TFPT – TCF3 fusion partner in Canis lupus

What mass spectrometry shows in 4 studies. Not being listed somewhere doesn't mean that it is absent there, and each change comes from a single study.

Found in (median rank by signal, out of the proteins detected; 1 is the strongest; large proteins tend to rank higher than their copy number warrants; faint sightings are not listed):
* SI-6 cells (Canis lupus familiaris with Influenza A virus) — rank 260 of 1300 (1 study)
* MDCK cells (Canis lupus familiaris with Influenza A virus) — rank 350 of 1300 (1 study)
* mammary tumor — rank 680 of 2000 (1 study)

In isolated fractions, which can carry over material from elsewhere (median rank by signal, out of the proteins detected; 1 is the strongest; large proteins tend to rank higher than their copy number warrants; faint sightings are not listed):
* dog uterine stromal cells, extracellular vesicles — rank 13 of 2200 (1 study)
* duodenum, mucus — rank 280 of 3300 (1 study)
* jejunum, mucus — rank 290 of 3500 (1 study)
* cecum, mucus — rank 280 of 2700 (1 study)
* ileum, mucus — rank 310 of 3100 (1 study)
* proximal colon, mucus — rank 400 of 3200 (1 study)
* distal colon, mucus — rank 460 of 3600 (1 study)